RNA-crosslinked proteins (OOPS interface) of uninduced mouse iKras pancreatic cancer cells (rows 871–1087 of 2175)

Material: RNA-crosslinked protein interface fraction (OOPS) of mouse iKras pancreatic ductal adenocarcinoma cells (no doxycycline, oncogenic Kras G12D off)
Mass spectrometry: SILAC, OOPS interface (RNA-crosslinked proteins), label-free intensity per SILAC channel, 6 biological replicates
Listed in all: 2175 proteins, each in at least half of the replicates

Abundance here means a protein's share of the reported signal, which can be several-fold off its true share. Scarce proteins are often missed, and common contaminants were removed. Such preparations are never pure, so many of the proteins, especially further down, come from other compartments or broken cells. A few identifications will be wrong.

871. Tufm – Elongation factor Tu, mitochondrial | 67 ppm, annotated in: mitochondrion
872. Hirip3 – HIRA-interacting protein 3 | 67 ppm, seen in 5 of 6, annotated in: nucleus
873. Gstp1 – Glutathione S-transferase P 1 | 67 ppm, seen in 5 of 6, annotated in: cytoplasm and mitochondrion
874. Kars1 – Lysine--tRNA ligase | 67 ppm, annotated in: cytoplasm and cytosol
875. Lamb3 – Laminin subunit beta-3 | 66 ppm, seen in 5 of 6, annotated in: secreted and extracellular space
876. Vcan – Versican core protein | 66 ppm, seen in 5 of 6, annotated in: secreted and extracellular space
877. Supt6h – Transcription elongation factor SPT6 | 66 ppm, seen in 5 of 6, annotated in: nucleus
878. Acly – ATP-citrate synthase | 66 ppm, annotated in: cytoplasm and cytosol
879. Cstf2t – Cleavage stimulation factor subunit 2 tau variant | 65 ppm, seen in 5 of 6, annotated in: nucleus
880. Zc3h13 – Zinc finger CCCH domain-containing protein 13 | 65 ppm, annotated in: nucleus and nucleoplasm
881. Ddx18 – ATP-dependent RNA helicase DDX18 | 65 ppm, seen in 5 of 6, annotated in: nucleus and nucleolus
882. Rab1a – small monomeric GTPase | 65 ppm, seen in 4 of 6
883. Fkbp4 – Peptidyl-prolyl cis-trans isomerase FKBP4 | 65 ppm, annotated in: cytoplasm and cytosol
884. Tcf25 – Ribosome quality control complex subunit TCF25 | 64 ppm, seen in 3 of 6, annotated in: nucleus and cytoplasm
885. Dido1 – Death-inducer obliterator 1 | 64 ppm, annotated in: cytoplasm and nucleus
886. Smarcc1 – SWI/SNF complex subunit SMARCC1 | 64 ppm, annotated in: nucleus and cytoplasm
887. Fyttd1 – UAP56-interacting factor | 64 ppm, seen in 5 of 6, annotated in: nucleus and nucleoplasm
888. Psmc4 – 26S proteasome regulatory subunit 6B | 64 ppm, seen in 5 of 6, annotated in: cytoplasm and nucleus
889. App – Amyloid-beta precursor protein | 64 ppm, seen in 4 of 6, annotated in: cell membrane and membrane
890. Nol8 – Nucleolar protein 8 | 64 ppm, seen in 5 of 6, annotated in: nucleus and nucleolus
891. Pwp2 – Periodic tryptophan protein 2 homolog | 63 ppm, seen in 3 of 6, annotated in: nucleus and nucleolus
892. Psmc6 – 26S proteasome regulatory subunit 10B | 63 ppm, seen in 5 of 6, annotated in: cytoplasm and nucleus
893. Gcn1 – Stalled ribosome sensor GCN1 | 63 ppm, seen in 5 of 6, annotated in: cytoplasm
894. Ppl – Periplakin | 63 ppm, seen in 4 of 6, annotated in: cell junction and desmosome
895. Cwc22 – Pre-mRNA-splicing factor CWC22 homolog | 63 ppm, seen in 5 of 6, annotated in: nucleus
896. Crlf1 – Cytokine receptor-like factor 1 | 63 ppm, seen in 5 of 6, annotated in: secreted
897. Ranbp1 – Ran-specific GTPase-activating protein | 63 ppm, seen in 5 of 6
898. Eloa – Elongin-A | 62 ppm, seen in 5 of 6, annotated in: nucleus
899. Wdr43 – WD repeat-containing protein 43 | 62 ppm, seen in 4 of 6, annotated in: nucleus and nucleolus
900. Col4a1 – Collagen alpha-1(IV) chain | 62 ppm, seen in 4 of 6, annotated in: secreted and extracellular space
901. Plxna1 – Plexin-A1 | 62 ppm, seen in 5 of 6, annotated in: cell membrane
902. Itgb3 – Integrin beta-3 | 61 ppm, seen in 4 of 6, annotated in: cell membrane and cell projection
903. Apex1 – DNA repair nuclease/redox regulator APEX1 | 61 ppm, seen in 5 of 6, annotated in: nucleus and nucleolus
904. Rpn1 – Dolichyl-diphosphooligosaccharide--protein glycosyltransferase subunit 1 | 61 ppm, annotated in: endoplasmic reticulum
905. Trim33 – E3 ubiquitin-protein ligase TRIM33 | 61 ppm, seen in 5 of 6, annotated in: nucleus
906. Golim4 – Golgi integral membrane protein 4 | 61 ppm, annotated in: Golgi and endosome membrane
907. Mpst – 3-mercaptopyruvate sulfurtransferase | 61 ppm, seen in 4 of 6, annotated in: cytoplasm and mitochondrion
908. Egfr – Epidermal growth factor receptor | 61 ppm, seen in 3 of 6, annotated in: cell membrane and endoplasmic reticulum
909. Vps4b – Vacuolar protein sorting-associated protein 4B | 60 ppm, seen in 5 of 6, annotated in: late endosome membrane
910. Map7d1 – MAP7 domain-containing protein 1 | 60 ppm, seen in 4 of 6, annotated in: cytoplasm and cytoskeleton
911. Prdm16 – Histone-lysine N-methyltransferase PRDM16 | 60 ppm, annotated in: nucleus and cytoplasm
912. Irf2bpl – Probable E3 ubiquitin-protein ligase IRF2BPL | 60 ppm, seen in 3 of 6, annotated in: nucleus
913. Nap1l1 – Nucleosome assembly protein 1-like 1 | 60 ppm, annotated in: nucleus and cytoplasm
914. Dld – Dihydrolipoyl dehydrogenase, mitochondrial | 60 ppm, seen in 5 of 6, annotated in: mitochondrion and nucleus
915. Colgalt1 – Procollagen galactosyltransferase 1 | 60 ppm, seen in 5 of 6, annotated in: endoplasmic reticulum
916. Gnas – Guanine nucleotide-binding protein G(s) subunit alpha isoforms short | 60 ppm, seen in 5 of 6, annotated in: cell membrane
917. Slc4a7 – Sodium bicarbonate cotransporter 3 | 60 ppm, seen in 5 of 6, annotated in: basolateral cell membrane and apical cell membrane
918. Pfas – Phosphoribosylformylglycinamidine synthase | 59 ppm, seen in 5 of 6, annotated in: cytoplasm
919. Etfa – Electron transfer flavoprotein subunit alpha, mitochondrial | 59 ppm, seen in 5 of 6, annotated in: mitochondrion
920. Psma1 – Proteasome subunit alpha type-1 | 59 ppm, seen in 5 of 6, annotated in: cytoplasm and nucleus
921. Cep131 – Centrosomal protein of 131 kDa | 59 ppm, seen in 4 of 6, annotated in: cytoplasm and cytoskeleton
922. Crybg1 – Crystallin beta-gamma domain containing 1 | 59 ppm
923. Mtco2 – Cytochrome c oxidase subunit 2 | 58 ppm, seen in 5 of 6, annotated in: mitochondrion
924. Acadl – Long-chain specific acyl-CoA dehydrogenase, mitochondrial | 58 ppm, seen in 5 of 6, annotated in: mitochondrion
925. Rpl36a – Large ribosomal subunit protein eL42 | 58 ppm, seen in 3 of 6, annotated in: cytoplasm
926. Gsr – Glutathione reductase, mitochondrial | 58 ppm, annotated in: mitochondrion and cytoplasm
927. Rpl15 – Large ribosomal subunit protein eL15 | 58 ppm, annotated in: cytoplasm
928. Sdha – Succinate dehydrogenase [ubiquinone] flavoprotein subunit, mitochondrial | 58 ppm, seen in 5 of 6, annotated in: mitochondrion
929. Psmc2 – 26S proteasome regulatory subunit 7 | 58 ppm, seen in 5 of 6, annotated in: cytoplasm
930. Eif2a – Eukaryotic translation initiation factor 2A | 57 ppm
931. Bod1l – Biorientation of chromosomes in cell division protein 1-like 1 | 57 ppm, annotated in: chromosome
932. Lyar – Cell growth-regulating nucleolar protein | 57 ppm, seen in 5 of 6, annotated in: nucleus and nucleolus
933. Pxn – Paxillin | 57 ppm, seen in 5 of 6, annotated in: cytoplasm and cytoskeleton
934. Pdia5 – Protein disulfide-isomerase A5 | 57 ppm, seen in 3 of 6, annotated in: endoplasmic reticulum
935. Nfkb2 – Nuclear factor NF-kappa-B p100 subunit | 57 ppm, seen in 5 of 6, annotated in: nucleus and cytoplasm
936. Dst – Dystonin | 57 ppm, seen in 5 of 6, annotated in: cytoplasm and cytoskeleton
937. Pfdn1 – Prefoldin subunit 1 | 57 ppm, seen in 3 of 6
938. Ctsz – Cathepsin Z | 57 ppm, seen in 4 of 6, annotated in: lysosome
939. Capza2 – F-actin-capping protein subunit alpha-2 | 56 ppm, seen in 5 of 6
940. Ywhag – 14-3-3 protein gamma | 56 ppm, annotated in: cytoplasm and cytosol
941. Sumo2/Sumo3 – Small ubiquitin-related modifier 2 | 56 ppm, seen in 5 of 6, annotated in: nucleus and pml body
942. Cux1 – Homeobox protein cut-like 1 | 56 ppm, seen in 5 of 6, annotated in: nucleus
943. Spats2 – Spermatogenesis-associated serine-rich protein 2 | 56 ppm, annotated in: cytoplasm
944. H1-2 – Histone H1.2 | 56 ppm, annotated in: nucleus and chromosome
945. Lsm3 – U6 snRNA-associated Sm-like protein LSm3 | 55 ppm, annotated in: nucleus
946. Srp72 – Signal recognition particle subunit SRP72 | 55 ppm
947. Ppan – Suppressor of SWI4 1 homolog | 55 ppm, annotated in: nucleus and nucleolus
948. Wdr75 – WD repeat-containing protein 75 | 55 ppm, seen in 5 of 6, annotated in: nucleus and nucleolus
949. Mrpl37 – Large ribosomal subunit protein mL37 | 55 ppm, seen in 5 of 6, annotated in: mitochondrion
950. Rbm17 – Splicing factor 45 | 55 ppm, annotated in: nucleus
951. Mat2b – Methionine adenosyltransferase 2 subunit beta | 55 ppm, seen in 5 of 6
952. Igf1r – Insulin-like growth factor 1 receptor | 55 ppm, seen in 5 of 6, annotated in: cell membrane
953. Thop1 – Thimet oligopeptidase | 55 ppm, seen in 4 of 6, annotated in: cytoplasm
954. Lnpep – Leucyl-cystinyl aminopeptidase | 55 ppm, seen in 5 of 6, annotated in: cell membrane and endomembrane system
955. Loxl2 – Lysyl oxidase homolog 2 | 54 ppm, annotated in: secreted and extracellular space
956. Mrps18a – Large ribosomal subunit protein mL66 | 54 ppm, seen in 5 of 6, annotated in: mitochondrion
957. Serpinb6 – Serpin B6 | 54 ppm, seen in 5 of 6, annotated in: cytoplasm
958. Mrpl28 – Large ribosomal subunit protein bL28m | 54 ppm, seen in 5 of 6, annotated in: mitochondrion
959. Klc1 – Kinesin light chain | 54 ppm, seen in 5 of 6
960. Twf1 – Twinfilin-1 | 54 ppm, seen in 5 of 6, annotated in: cytoplasm and cytoskeleton
961. Igf2r – Cation-independent mannose-6-phosphate receptor | 54 ppm, seen in 4 of 6, annotated in: Golgi and endosome membrane
962. Srek1 – Splicing regulatory glutamine/lysine-rich protein 1 | 54 ppm, seen in 5 of 6, annotated in: nucleus
963. Lztfl1 – Leucine zipper transcription factor-like protein 1 | 54 ppm, seen in 3 of 6, annotated in: cytoplasm
964. Cdk5 – Cyclin-dependent kinase 5 | 54 ppm, seen in 5 of 6, annotated in: nucleus and cytoplasm
965. Pdcd4 – Programmed cell death protein 4 | 54 ppm, seen in 5 of 6, annotated in: nucleus and cytoplasm
966. Sec16a – Protein transport protein Sec16A | 54 ppm, seen in 5 of 6, annotated in: endoplasmic reticulum and Golgi
967. Sec23a – Protein transport protein Sec23A | 53 ppm, seen in 5 of 6, annotated in: cytoplasmic vesicle and copii-coated vesicle membrane
968. Ogdh – 2-oxoglutarate dehydrogenase complex component E1 | 53 ppm, seen in 5 of 6, annotated in: mitochondrion and nucleus
969. Smtn – Smoothelin | 53 ppm, annotated in: cytoplasm and cytoskeleton
970. Igbp1 – Immunoglobulin-binding protein 1 | 53 ppm, seen in 4 of 6, annotated in: cytoplasm
971. Fkbp1a – Peptidyl-prolyl cis-trans isomerase FKBP1A | 53 ppm, seen in 3 of 6, annotated in: cytoplasm and cytosol
972. Ahsa1 – Activator of 90 kDa heat shock protein ATPase homolog 1 | 53 ppm, annotated in: cytoplasm and cytosol
973. Slc12a9 – Solute carrier family 12 member 9 | 53 ppm, annotated in: cell membrane and lysosome
974. Nup214 – Nuclear pore complex protein Nup214 | 53 ppm, seen in 5 of 6, annotated in: nucleus and nuclear pore complex
975. Slc25a4 – ADP/ATP translocase 1 | 53 ppm, seen in 5 of 6, annotated in: mitochondrion and membrane
976. Abi1 – Abl interactor 1 | 52 ppm, seen in 3 of 6
977. Metap2 – Methionine aminopeptidase 2 | 52 ppm, annotated in: cytoplasm
978. Nisch – Nischarin | 52 ppm, annotated in: cell membrane and cytoplasm
979. Nob1 – RNA-binding protein NOB1 | 52 ppm, seen in 5 of 6, annotated in: nucleus
980. Sod1 – Superoxide dismutase [Cu-Zn] | 52 ppm, seen in 5 of 6, annotated in: cytoplasm and nucleus
981. Eif1 – Eukaryotic translation initiation factor 1 | 52 ppm, seen in 5 of 6, annotated in: cytoplasm
982. Sap18 – Histone deacetylase complex subunit SAP18 | 52 ppm, annotated in: nucleus and cytoplasm
983. Srp68 – Signal recognition particle subunit SRP68 | 52 ppm, annotated in: cytoplasm and nucleus
984. Rpl28 – Large ribosomal subunit protein eL28 | 52 ppm, seen in 4 of 6, annotated in: cytoplasm
985. Plekha7 – Pleckstrin homology domain-containing family A member 7 | 52 ppm, seen in 3 of 6, annotated in: cell junction and adherens junction
986. Ss18 – Protein SSXT | 51 ppm, seen in 4 of 6, annotated in: nucleus
987. Ranbp3 – Ran-binding protein 3 | 51 ppm, seen in 5 of 6, annotated in: cytoplasm and nucleus
988. Mcm3 – DNA replication licensing factor MCM3 | 51 ppm, seen in 5 of 6, annotated in: nucleus and chromosome
989. F6QH50 | 51 ppm, seen in 5 of 6
990. Pym1 – Partner of Y14 and mago | 51 ppm, seen in 5 of 6, annotated in: cytoplasm and nucleus
991. Ecm1 – Extracellular matrix protein 1 | 51 ppm, annotated in: secreted and extracellular space
992. Aip – AH receptor-interacting protein | 51 ppm, annotated in: cytoplasm
993. Znrd2 – Protein ZNRD2 | 51 ppm, seen in 3 of 6, annotated in: cytoplasm
994. Scrn1 – Secernin-1 | 51 ppm, seen in 4 of 6, annotated in: cytoplasm
995. Cdc37 – Hsp90 co-chaperone Cdc37 | 51 ppm, seen in 5 of 6, annotated in: cytoplasm
996. Itgb4 – Integrin beta-4 | 51 ppm, annotated in: cell membrane and cell junction
997. Ctsd – Cathepsin D | 50 ppm, seen in 5 of 6, annotated in: lysosome and melanosome
998. Ddb1 – DNA damage-binding protein 1 | 50 ppm, seen in 5 of 6, annotated in: cytoplasm and nucleus
999. Polr2b – DNA-directed RNA polymerase II subunit RPB2 | 50 ppm, seen in 5 of 6, annotated in: nucleus
1000. Vps35 – Vacuolar protein sorting-associated protein 35 | 50 ppm, seen in 5 of 6, annotated in: cytoplasm and membrane
1001. Cyb5r3 – NADH-cytochrome b5 reductase 3 | 50 ppm, seen in 5 of 6, annotated in: endoplasmic reticulum and mitochondrion
1002. Pacsin2 – Protein kinase C and casein kinase substrate in neurons protein 2 | 50 ppm, seen in 4 of 6, annotated in: cytoplasm and cytoskeleton
1003. Carm1 – Histone-arginine methyltransferase CARM1 | 50 ppm, seen in 5 of 6, annotated in: nucleus and cytoplasm
1004. Ppp1cc – Serine/threonine-protein phosphatase PP1-gamma catalytic subunit | 50 ppm, seen in 5 of 6, annotated in: cytoplasm and nucleus
1005. Rps21 – Small ribosomal subunit protein eS21 | 50 ppm, seen in 5 of 6, annotated in: cytoplasm and cytosol
1006. Idh2 – Isocitrate dehydrogenase [NADP], mitochondrial | 49 ppm, seen in 4 of 6, annotated in: mitochondrion
1007. Cxadr – Coxsackievirus and adenovirus receptor homolog | 49 ppm, annotated in: cell membrane and basolateral cell membrane
1008. Ddx42 – ATP-dependent RNA helicase DDX42 | 49 ppm, seen in 5 of 6, annotated in: cytoplasm and nucleus
1009. Cgnl1 – Cingulin-like protein 1 | 49 ppm, seen in 4 of 6, annotated in: cell junction and tight junction
1010. Gcc2 – GRIP and coiled-coil domain-containing protein 2 | 49 ppm, seen in 4 of 6, annotated in: cytoplasm and Golgi
1011. Ythdc1 – YTH domain-containing protein 1 | 49 ppm, seen in 5 of 6, annotated in: nucleus
1012. Fam98a – Protein FAM98A | 49 ppm, seen in 5 of 6
1013. Cndp2 – Cytosolic non-specific dipeptidase | 49 ppm, seen in 5 of 6, annotated in: cytoplasm
1014. Lemd3 – Inner nuclear membrane protein Man1 | 49 ppm, seen in 3 of 6, annotated in: nucleus
1015. Phb1 – Prohibitin 1 | 48 ppm, seen in 5 of 6, annotated in: mitochondrion and nucleus
1016. Lrrfip1 – Leucine-rich repeat flightless-interacting protein 1 | 48 ppm, annotated in: nucleus and cytoplasm
1017. Unc5b – Netrin receptor UNC5B | 48 ppm, seen in 3 of 6, annotated in: cell membrane and membrane raft
1018. Trim56 – E3 ubiquitin-protein ligase TRIM56 | 48 ppm, seen in 5 of 6, annotated in: cytoplasm
1019. Pebp1 – Phosphatidylethanolamine-binding protein 1 | 48 ppm, seen in 4 of 6, annotated in: cytoplasm
1020. Taldo1 – Transaldolase | 48 ppm, seen in 5 of 6, annotated in: nucleus and cytoplasm
1021. Usp9x – Ubiquitin carboxyl-terminal hydrolase 9X | 48 ppm, annotated in: cytoplasm and cytosol
1022. Limd1 – LIM domain-containing protein 1 | 48 ppm, seen in 3 of 6, annotated in: cytoplasm and nucleus
1023. Uso1 – General vesicular transport factor p115 | 48 ppm, seen in 4 of 6, annotated in: cytoplasm and cytosol
1024. Prkra – Interferon-inducible double-stranded RNA-dependent protein kinase activator A | 47 ppm, seen in 4 of 6, annotated in: cytoplasm and perinuclear region
1025. Pes1 – Pescadillo homolog | 47 ppm, seen in 4 of 6, annotated in: nucleus and nucleolus
1026. Psmd2 – 26S proteasome non-ATPase regulatory subunit 2 | 47 ppm, seen in 5 of 6
1027. Eif3b – Eukaryotic translation initiation factor 3 subunit B | 47 ppm, annotated in: cytoplasm and stress granule
1028. S100a4 – Protein S100-A4 | 47 ppm, seen in 5 of 6, annotated in: secreted and nucleus
1029. Eif2d – Eukaryotic translation initiation factor 2D | 47 ppm, seen in 5 of 6, annotated in: cytoplasm
1030. R3hdm2 – R3H domain-containing protein 2 | 47 ppm, seen in 4 of 6, annotated in: nucleus
1031. Znf207 – BUB3-interacting and GLEBS motif-containing protein ZNF207 | 46 ppm, seen in 5 of 6, annotated in: nucleus and chromosome
1032. Psip1 – PC4 and SFRS1-interacting protein | 46 ppm, seen in 5 of 6, annotated in: nucleus
1033. Slc25a11 – Mitochondrial 2-oxoglutarate/malate carrier protein | 46 ppm, seen in 3 of 6, annotated in: mitochondrion
1034. Znf638 – Zinc finger protein 638 | 46 ppm, annotated in: nucleus
1035. Arhgef40 – Rho guanine nucleotide exchange factor 40 | 46 ppm, seen in 4 of 6, annotated in: cytoplasm
1036. Atp1a1 – Sodium/potassium-transporting ATPase subunit alpha-1 | 46 ppm, seen in 5 of 6, annotated in: cell membrane and basolateral cell membrane
1037. Ckb – Creatine kinase B-type | 46 ppm, seen in 5 of 6, annotated in: cytoplasm and cytosol
1038. Rab5c – Ras-related protein Rab-5C | 46 ppm, annotated in: cell membrane and early endosome membrane
1039. Rps29 – Small ribosomal subunit protein uS14 | 46 ppm, seen in 5 of 6, annotated in: cytoplasm and cytosol
1040. Dlg1 – Disks large homolog 1 | 45 ppm, seen in 5 of 6, annotated in: cell membrane and basolateral cell membrane
1041. Atp6v1a – V-type proton ATPase catalytic subunit A | 45 ppm, seen in 5 of 6, annotated in: cytoplasm and cytosol
1042. Got2 – Aspartate aminotransferase, mitochondrial | 45 ppm, seen in 5 of 6, annotated in: mitochondrion and cell membrane
1043. Macf1 – Microtubule-actin cross-linking factor 1, isoforms 1/2/3/4 | 45 ppm, annotated in: cytoplasm and cytoskeleton
1044. Txlng – Gamma-taxilin | 45 ppm, seen in 4 of 6, annotated in: nucleus and cytoplasm
1045. Nop53 – Ribosome biogenesis protein NOP53 | 45 ppm, annotated in: nucleus and nucleolus
1046. Lsm8 – U6 snRNA-associated Sm-like protein LSm8 | 45 ppm, annotated in: nucleus
1047. Gnb1 – Guanine nucleotide-binding protein G(I)/G(S)/G(T) subunit beta-1 | 45 ppm, seen in 5 of 6
1048. Rpf2 – Ribosome production factor 2 homolog | 45 ppm, seen in 5 of 6, annotated in: nucleus and nucleolus
1049. Rps15a – Small ribosomal subunit protein uS8 | 44 ppm, seen in 4 of 6, annotated in: cytoplasm and nucleus
1050. Pin1 – Peptidyl-prolyl cis-trans isomerase NIMA-interacting 1 | 44 ppm, seen in 3 of 6, annotated in: nucleus and cytoplasm
1051. Zfp36l2 – mRNA decay activator protein ZFP36L2 | 44 ppm, seen in 5 of 6, annotated in: nucleus and cytoplasm
1052. Cand1 – Cullin-associated NEDD8-dissociated protein 1 | 44 ppm, seen in 5 of 6, annotated in: cytoplasm and nucleus
1053. Ltbp1 – Latent-transforming growth factor beta-binding protein 1 | 44 ppm, seen in 3 of 6, annotated in: secreted and extracellular space
1054. Cdkn2aip – CDKN2A-interacting protein | 44 ppm, annotated in: nucleus and nucleoplasm
1055. Cdkn2b – Cyclin-dependent kinase 4 inhibitor B | 44 ppm, seen in 4 of 6
1056. Gnl3l – Guanine nucleotide-binding protein-like 3-like protein | 44 ppm, seen in 5 of 6, annotated in: nucleus and nucleolus
1057. E9PVC9 | 44 ppm, seen in 5 of 6
1058. Arid1a – AT-rich interactive domain-containing protein 1A | 44 ppm, annotated in: nucleus
1059. Bclaf3 – BCLAF1 and THRAP3 family member 3 | 44 ppm, seen in 5 of 6, annotated in: mitochondrion
1060. Cdc73 – Parafibromin | 44 ppm, seen in 5 of 6, annotated in: nucleus
1061. Atp6v1g1 – V-type proton ATPase subunit G 1 | 43 ppm, seen in 4 of 6, annotated in: apical cell membrane
1062. Mak16 – Protein MAK16 homolog | 43 ppm, seen in 5 of 6, annotated in: nucleus and nucleolus
1063. Cdc42ep1 – Cdc42 effector protein 1 | 43 ppm, seen in 4 of 6, annotated in: endomembrane system and cytoplasm
1064. Rpl36 – Large ribosomal subunit protein eL36 | 43 ppm, annotated in: cytoplasm and cytosol
1065. Dnajc2 – DnaJ homolog subfamily C member 2 | 43 ppm, seen in 5 of 6, annotated in: nucleus and cytoplasm
1066. Ube2v1 – Ubiquitin-conjugating enzyme E2 variant 1 | 43 ppm, seen in 5 of 6, annotated in: nucleus
1067. Imp3 – U3 small nucleolar ribonucleoprotein protein IMP3 | 43 ppm, seen in 4 of 6, annotated in: nucleus and nucleolus
1068. Ptges3 – Prostaglandin E synthase 3 | 42 ppm, seen in 5 of 6, annotated in: cytoplasm
1069. Ppp1cb – Serine/threonine-protein phosphatase PP1-beta catalytic subunit | 42 ppm, annotated in: cytoplasm and nucleus
1070. Ube2n – Ubiquitin-conjugating enzyme E2 N | 42 ppm, seen in 4 of 6, annotated in: nucleus and cytoplasm
1071. Ctdp1 – RNA polymerase II subunit A C-terminal domain phosphatase | 42 ppm, seen in 4 of 6, annotated in: nucleus and cytoplasm
1072. Dag1 – Dystroglycan 1 | 42 ppm, seen in 5 of 6, annotated in: secreted and extracellular space
1073. Dhx36 – ATP-dependent DNA/RNA helicase DHX36 | 42 ppm, seen in 5 of 6, annotated in: nucleus and cytoplasm
1074. Hgs – Hepatocyte growth factor-regulated tyrosine kinase substrate | 42 ppm, seen in 3 of 6, annotated in: cytoplasm and early endosome membrane
1075. Vamp8 – Vesicle-associated membrane protein 8 | 42 ppm, seen in 4 of 6, annotated in: lysosome and late endosome membrane
1076. Ctsa – Lysosomal protective protein | 41 ppm, seen in 4 of 6, annotated in: lysosome
1077. H2az2/H2az1 – Histone H2A.V | 41 ppm, seen in 5 of 6, annotated in: nucleus and chromosome
1078. Magi3 – Membrane-associated guanylate kinase, WW and PDZ domain-containing protein 3 | 41 ppm, seen in 4 of 6, annotated in: cell membrane and cell junction
1079. Adamtsl4 – ADAMTS-like protein 4 | 41 ppm, seen in 3 of 6, annotated in: secreted and extracellular space
1080. Erc1 – ELKS/Rab6-interacting/CAST family member 1 | 41 ppm, seen in 4 of 6, annotated in: cytoplasm and cytoskeleton
1081. Wasf2 – Actin-binding protein WASF2 | 41 ppm, seen in 5 of 6, annotated in: cytoplasm and cytoskeleton
1082. Heatr1 – HEAT repeat-containing protein 1 | 41 ppm
1083. Uqcrc1 – Cytochrome b-c1 complex subunit 1, mitochondrial | 41 ppm, seen in 4 of 6, annotated in: mitochondrion
1084. St13 – Hsc70-interacting protein | 41 ppm, seen in 5 of 6, annotated in: cytoplasm
1085. Akr1b8 – Aldose reductase-related protein 2 | 41 ppm, annotated in: cytoplasm
1086. Srm – Spermidine synthase | 40 ppm, seen in 5 of 6
1087. Gpi – Glucose-6-phosphate isomerase | 40 ppm, seen in 5 of 6, annotated in: cytoplasm and secreted